## Homo sapiens MIA2, Melanoma inhibitory activity protein 2 [Q96PC5] (entries 1 to 213 of 640)

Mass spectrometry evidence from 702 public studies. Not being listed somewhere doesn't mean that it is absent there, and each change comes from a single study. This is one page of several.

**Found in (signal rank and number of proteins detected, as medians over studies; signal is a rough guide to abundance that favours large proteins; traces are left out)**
Huh7 xenograft tumor (Homo sapiens with Mus musculus) [no. 240 of 4400 (1 study)]
liver spheroids [no. 830 of 5900 (1 study)]
B cells [no. 790 of 4900 (2 studies, 620 to 960)]
cervical squamous cell carcinoma cells [no. 930 of 6300 (1 study)]
KM12L4a cells [no. 890 of 5600 (1 study)]
OV231 cells [no. 1100 of 7200 (1 study)]
iPSC-derived retinal pigment epithelium [no. 1100 of 7600 (1 study)]
GSC456 glioblastoma stem cells [no. 1100 of 7000 (1 study)]
KBM-7 cells [no. 1100 of 7500 (1 study)]
TT cells [no. 1200 of 8100 (1 study)]
N/TERT-1 keratinocytes [no. 1100 of 6900 (1 study)]
nasal mucosa [no. 880 of 4000 (1 study)]
pancreatic cancer cell lines [no. 830 of 3500 (1 study)]
bone marrow plasma cells [no. 1000 of 4900 (2 studies, 700 to 1300)]
Huh7 cells (Homo sapiens with SARS coronavirus) [no. 1200 of 6500 (1 study)]
pleura [no. 1100 of 5500 (1 study)]
Huh7 cells (Homo sapiens with MERS coronavirus) [no. 1200 of 6900 (1 study)]
renal proximal tubular epithelial cells [no. 1300 of 7500 (1 study)]
muscle-tendon tissue [no. 820 of 3000 (1 study)]
metastatic pancreatic ductal adenocarcinoma tumor [no. 1300 of 7000 (1 study)]
NUGC-4 cells [no. 740 of 2300 (1 study)]
HFFF-TERT fibroblasts (Homo sapiens with Human betaherpesvirus 5) [no. 1300 of 7000 (2 studies, 1000 to 1600)]
NCI-H660 cells [no. 1600 of 9500 (1 study)]
renal proximal tubular epithelial cells (Homo sapiens with BK polyomavirus) [no. 1400 of 7500 (1 study)]
NCI-H929 cells [no. 1500 of 8500 (1 study)]
pancreatic neuroendocrine neoplasm [no. 1400 of 7000 (1 study)]
exocrine pancreas [no. 1300 of 5800 (2 studies, 1200 to 1400)]
hepatocytes [no. 1000 of 3500 (7 studies, 820 to 1900)]
fibroblasts (Homo sapiens with human cytomegalovirus) [no. 1400 of 6600 (1 study)]
pericytes (Homo sapiens with Severe acute respiratory syndrome coronavirus 2) [no. 1400 of 6500 (1 study)]
Huh7 cells (Homo sapiens with Severe acute respiratory syndrome coronavirus 2) [no. 1500 of 7600 (1 study)]
MKN45 cells [no. 880 of 2400 (1 study)]
A549 cells (Homo sapiens with Simian adenovirus Y25 with Severe acute respiratory syndrome coronavirus 2) [no. 1500 of 6400 (1 study)]
induced hepatocytes [no. 1400 of 5900 (1 study)]
urine [no. 840 of 2100 (4 studies, 680 to 1800)]
PEO1 cells [no. 1500 of 6300 (1 study)]
pericytes (Homo sapiens with Human immunodeficiency virus 1 with Severe acute respiratory syndrome coronavirus 2) [no. 1500 of 6500 (1 study)]
fibroblasts (Homo sapiens with Human betaherpesvirus 5) [no. 1600 of 6900 (1 study)]
NCI-H1975 cells [no. 1700 of 7900 (1 study)]
pancreatic islets [no. 1300 of 4700 (3 studies, 1200 to 1700)]
honeycomb cyst airway [no. 1100 of 3500 (1 study)]
iPSC-derived cardioids [no. 1300 of 4600 (1 study)]
tumor [no. 1500 of 6200 (1 study)]
Ishikawa cells [no. 1600 of 6800 (1 study)]
NCI-H1568 cells [no. 1700 of 7200 (1 study)]
KMS-34 cells [no. 1400 of 4700 (1 study)]
urothelial cells (Homo sapiens with BK polyomavirus) [no. 1700 of 7500 (1 study)]
liver [no. 1400 of 4800 (16 studies, middle half 1200 to 2000)]
urothelial cells [no. 1800 of 7500 (1 study)]
LM2 cells [no. 1700 of 7100 (1 study)]
MEL202 R625G-DEG cells [no. 1900 of 7900 (1 study)]
kidney tubulointerstitium [no. 1700 of 6800 (1 study)]
RERF-LC-KJ cells [no. 1200 of 3300 (1 study)]
kidney tubules [no. 1500 of 5000 (1 study)]
pancreas [no. 1300 of 3600 (6 studies, 1000 to 1700)]
OCI-AML5 cells [no. 1700 of 5900 (1 study)]
KG-1a cells [no. 1700 of 6000 (1 study)]
ML-2 cells [no. 1700 of 5800 (1 study)]
hTERT RPE-1 cells [no. 1800 of 7100 (3 studies, 1600 to 2900)]
Huh7 cells [no. 1900 of 7300 (10 studies, middle half 1500 to 2800)]
THP-1 macrophages (Homo sapiens with Vaccinia virus) [no. 1900 of 7200 (1 study)]
luminal progenitor cells [no. 1700 of 5800 (1 study)]
fibroblasts (Homo sapiens with Murine respirovirus) [no. 1900 of 7300 (1 study)]
myotubes [no. 1500 of 4800 (1 study)]
synovial membrane [no. 1800 of 7000 (1 study)]
JJN-3 cells [no. 2000 of 8400 (1 study)]
AsPC-1 cells [no. 1800 of 6700 (1 study)]
A549-hACE2 cells (Homo sapiens with Severe acute respiratory syndrome coronavirus 2) [no. 1800 of 6700 (1 study)]
A549-hACE2 cells [no. 1800 of 6700 (1 study)]
skin-derived mast cells [no. 1500 of 4100 (1 study)]
KG-1 cells [no. 1800 of 6000 (1 study)]
SU.86.86 cells [no. 2000 of 7900 (1 study)]
valve interstitial cells [no. 2000 of 7600 (1 study)]
LS180 cells [no. 2400 of 11000 (1 study)]
HCCLM3 cells [no. 1800 of 5800 (1 study)]
pericytes [no. 1900 of 6500 (1 study)]
breast tumor [no. 1600 of 4700 (2 studies, 1000 to 2200)]
primary hepatocytes [no. 1600 of 4900 (3 studies, 670 to 1800)]
OCI-AML2 cells [no. 1800 of 6100 (1 study)]
iPSC-derived neural cells [no. 2100 of 8300 (1 study)]
22Rv1 cells [no. 1700 of 5100 (7 studies, 920 to 3000)]
gastric cancer cell lines [no. 2000 of 7500 (1 study)]
Mast97 cells [no. 2200 of 8700 (1 study)]
head and neck squamous cell carcinoma tumor [no. 2300 of 9200 (1 study)]
LS1034 cells [no. 2100 of 7900 (1 study)]
KCNR cells [no. 2300 of 8700 (1 study)]
D283 Med cells [no. 2400 of 9600 (1 study)]
testis [no. 1800 of 5700 (1 study)]
blood platelets [no. 1600 of 4100 (1 study)]
Calu-3 cells [no. 2100 of 7400 (2 studies, 2000 to 2200)]
cultured cancer cells [no. 2200 of 8300 (1 study)]
adrenal gland [no. 2100 of 6900 (2 studies, 2000 to 2100)]
BT-549 cells [no. 2100 of 7200 (2 studies, 2100 to 2200)]
VL-17A cells [no. 1900 of 6100 (1 study)]
A549 cells [no. 2000 of 6500 (24 studies, middle half 1500 to 2800)]
bronchoalveolar lavage fluid [no. 1700 of 4600 (1 study)]
SK-MEL-147 cells [no. 2200 of 8000 (1 study)]
pancreatic tumor epithelium [no. 1400 of 3200 (1 study)]
Mono-Mac-6 cells [no. 1900 of 6000 (1 study)]
EOL-1 cells [no. 1900 of 5900 (1 study)]
VCaP cells [no. 2100 of 7100 (1 study)]
hepatic stellate cells [no. 2000 of 6400 (1 study)]
ME-1 cells [no. 1900 of 5800 (1 study)]
fibroblasts [no. 2200 of 7300 (3 studies, 1900 to 3700)]
fibroblastic foci [no. 1300 of 2700 (1 study)]
embryonic stem cells [no. 2400 of 9000 (3 studies, 2100 to 3900)]
A549 cells (Homo sapiens with Human adenovirus C serotype 5) [no. 1900 of 5600 (1 study)]
hepatocyte spheroids [no. 1500 of 3400 (2 studies, 1400 to 1700)]
BLM cells [no. 2300 of 7700 (1 study)]
SCC13 cells [no. 1700 of 4400 (1 study)]
HPAC cells [no. 2100 of 6100 (1 study)]
RC-K8 cells [no. 2300 of 7800 (1 study)]
LNCaP cells [no. 2100 of 6100 (6 studies, 1500 to 2700)]
OCI-Ly1 cells [no. 2400 of 7900 (1 study)]
Calu-3 cells (Homo sapiens with Severe acute respiratory syndrome coronavirus 2) [no. 2300 of 7400 (3 studies, 1100 to 2300)]
transplanted colon organoids [no. 1800 of 4700 (1 study)]
colon goblet cells [no. 2200 of 6800 (1 study)]
pelvis bone marrow [no. 2000 of 5500 (1 study)]
293T cells (Homo sapiens with Severe acute respiratory syndrome coronavirus 2) [no. 2300 of 7600 (1 study)]
OV81.2 cells [no. 2300 of 7200 (1 study)]
A-498 cells [no. 2300 of 7400 (1 study)]
OCI-AML3 cells [no. 2100 of 6000 (1 study)]
Hep3B2.1-7 cells [no. 2200 of 6600 (1 study)]
293T cells [no. 2300 of 7600 (1 study)]
pancreatic stroma [no. 1200 of 2000 (1 study)]
peripheral blood leukocytes [no. 1700 of 4100 (1 study)]
KM12 cells [no. 2200 of 6700 (1 study)]
EBC-1 cells [no. 1900 of 5000 (2 studies, 1000 to 2800)]
451Lu cells [no. 1700 of 4000 (1 study)]
A549-ACE2 cells [no. 2100 of 6000 (2 studies, 1100 to 3100)]
H460 cells [no. 1900 of 4800 (2 studies, 1300 to 2400)]
RPMI-8226 cells [no. 2200 of 6200 (2 studies, 1400 to 2900)]
small airway [no. 1400 of 2600 (1 study)]
dermal microvascular endothelial cells [no. 2200 of 6700 (2 studies, 1500 to 2900)]
HEK293 Flp-In cells [no. 2500 of 8400 (1 study)]
iPSC-derived neuronal cells [no. 2400 of 7600 (1 study)]
SW1463 cells [no. 2600 of 8600 (1 study)]
bile duct [no. 1900 of 4600 (1 study)]
intestinal organoid monolayers (Homo sapiens with microbial community) [no. 2200 of 6300 (1 study)]
HaCaT cells [no. 2500 of 8400 (3 studies, 2500 to 4200)]
A549-ACE2 cells (Homo sapiens with Severe acute respiratory syndrome coronavirus 2) [no. 2100 of 6000 (2 studies, 1300 to 3000)]
NCI-H2030 cells [no. 2100 of 5600 (2 studies, 1100 to 3000)]
RCC4 cells [no. 2200 of 6300 (1 study)]
RS4;11 cells [no. 2100 of 5800 (1 study)]
PSN1 cells [no. 2700 of 8900 (1 study)]
MAST109 cells [no. 2600 of 8700 (1 study)]
SET-2 cells [no. 2200 of 5900 (1 study)]
esophagus [no. 2200 of 5800 (3 studies, 1700 to 3100)]
MDA-MB-231 cells [no. 2200 of 6200 (15 studies, middle half 2100 to 2700)]
WaGa cells (Homo sapiens with Merkel cell polyomavirus) [no. 1800 of 4200 (1 study)]
cultured breast cell line [no. 2400 of 6900 (1 study)]
SD-1 cells [no. 2200 of 5700 (1 study)]
LNCaP AI cells [no. 2300 of 6700 (1 study)]
mammary xenograft tumor (Homo sapiens with Mus musculus) [no. 2600 of 8100 (1 study)]
colon organoids [no. 2500 of 7500 (1 study)]
T-ALL cells [no. 2000 of 4800 (2 studies, 1200 to 2800)]
dermal fibroblasts [no. 2200 of 5700 (7 studies, 1100 to 4300)]
ACH-3P cells [no. 1500 of 2600 (1 study)]
CD4+ T cells [no. 2600 of 7700 (2 studies, 1800 to 3300)]
retinal pigment epithelium [no. 2400 of 7100 (1 study)]
oocytes [no. 1300 of 1900 (1 study)]
kidney cortex [no. 2300 of 6200 (1 study)]
DLD-1 cells [no. 2800 of 8900 (3 studies, 2200 to 4600)]
acute myeloid leukemia cells [no. 1900 of 4300 (1 study)]
exocrine pancreas parenchyma [no. 1400 of 2500 (1 study)]
lung microvascular endothelial cells [no. 2000 of 4600 (1 study)]
HEL92.1.7 cells [no. 2200 of 5800 (1 study)]
CD34+ hematopoietic stem/progenitor cells [no. 2500 of 7000 (1 study)]
TIG-3 cells [no. 2400 of 6700 (1 study)]
cholangiocytes [no. 2600 of 7500 (1 study)]
pancreatic tumor [no. 2700 of 8200 (2 studies, 1600 to 3800)]
H441 cells [no. 2600 of 7600 (3 studies, 1800 to 2900)]
THP-1 macrophages [no. 2200 of 5500 (6 studies, 1300 to 3800)]
SW1990 cells [no. 2500 of 7000 (1 study)]
low-density neutrophils [no. 1700 of 3200 (1 study)]
brain microvascular endothelial cells [no. 2400 of 6500 (2 studies, 1200 to 3700)]
KYSE-270 cells [no. 2800 of 8300 (1 study)]
ileum [no. 1800 of 3500 (1 study)]
Ramos cells [no. 2500 of 6600 (3 studies, 2300 to 2900)]
MM6 cells [no. 2400 of 5900 (1 study)]
lung [no. 2600 of 7300 (4 studies, 2100 to 3100)]
differentiated neural progenitor cells [no. 2400 of 5900 (1 study)]
iPSC-derived cardiomyocytes [no. 2800 of 8600 (2 studies, 2800 to 2900)]
PL-21 cells [no. 2300 of 5700 (1 study)]
bladder cancer cell lines [no. 2100 of 4900 (1 study)]
iPSC-derived macrophages [no. 2600 of 7200 (2 studies, 1900 to 3400)]
pancreatic β-like cell spheroids [no. 1500 of 2400 (1 study)]
HepaRG cells [no. 1500 of 2400 (1 study)]
mesangial cells [no. 2600 of 6800 (1 study)]
A549 cells (Homo sapiens with Influenza A virus) [no. 2600 of 7100 (4 studies, 830 to 2900)]
PeTa cells [no. 1900 of 3700 (1 study)]
NB4 cells [no. 2200 of 4900 (2 studies, 2000 to 2400)]
enteroids [no. 2500 of 6300 (1 study)]
Huh1 cells [no. 2400 of 5900 (2 studies, 1300 to 3500)]
HepG2 cells [no. 2600 of 6700 (17 studies, middle half 1900 to 2900)]
SUM159PT cells [no. 2500 of 6200 (2 studies, 1800 to 3200)]
astrocytes (Homo sapiens with Human immunodeficiency virus 1 with Severe acute respiratory syndrome coronavirus 2) [no. 2300 of 5600 (1 study)]
monocyte-derived macrophages [no. 2400 of 5700 (7 studies, 1000 to 3400)]
cardiac organoids [no. 2600 of 6600 (1 study)]
stem cell-derived islets [no. 2200 of 4700 (1 study)]
PC-3 cells [no. 2600 of 6600 (8 studies, middle half 2100 to 2700)]
trophoblast stem cells [no. 2100 of 4400 (1 study)]
MCF-7 cells [no. 2600 of 6500 (16 studies, middle half 2200 to 3300)]
CD8+ CAR-T cells [no. 2500 of 6400 (1 study)]
SKM-1 cells [no. 2500 of 6000 (1 study)]
MKL-1 cells (Homo sapiens with Merkel cell polyomavirus) [no. 2000 of 3900 (1 study)]
peripheral blood mononuclear cells [no. 2500 of 6100 (4 studies, 2100 to 3000)]
colon [no. 2200 of 4400 (5 studies, 1900 to 2600)]
HaCaT cells (Homo sapiens with Human alphaherpesvirus 1) [no. 2500 of 5800 (1 study)]
A673 cells [no. 2500 of 5900 (2 studies, 2300 to 2700)]
umbilical vein endothelial cells [no. 2600 of 6200 (2 studies, 1600 to 3500)]
neutrophils [no. 1800 of 3000 (4 studies, 330 to 2800)]
lentoid bodies [no. 3000 of 8700 (1 study)]